Title: TOS2 (Protein TOS2) in Saccharomyces cerevisiae

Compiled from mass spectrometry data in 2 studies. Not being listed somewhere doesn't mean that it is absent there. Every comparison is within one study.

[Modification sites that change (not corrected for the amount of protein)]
- S229 phosphorylation (P50078): nitrogen starvation vs exponential growth, wild type, in Saccharomyces cerevisiae wild-type cells grown in synthetic dextrose complete medium: 1.9x higher (n=6)
- S261 phosphorylation (P50078): nitrogen starvation vs exponential growth, wild type, in Saccharomyces cerevisiae wild-type cells grown in synthetic dextrose complete medium: 1.5x lower (n=6)
- S367 phosphorylation (P50078): rapamycin for 1 h vs untreated, in npr1 deletion cells, in Saccharomyces cerevisiae cells grown in synthetic dextrose complete medium: 2x lower (n=3)
- S367 phosphorylation (P50078): nitrogen starvation vs exponential growth, wild type, in Saccharomyces cerevisiae wild-type cells grown in synthetic dextrose complete medium: 1.8x lower (n=6)
- S371 phosphorylation (P50078): nitrogen starvation vs exponential growth, wild type, in Saccharomyces cerevisiae wild-type cells grown in synthetic dextrose complete medium: 1.6x higher (n=6)
- S517 phosphorylation (P50078): nitrogen starvation vs exponential growth, wild type, in Saccharomyces cerevisiae wild-type cells grown in synthetic dextrose complete medium: 1.8x lower (n=6)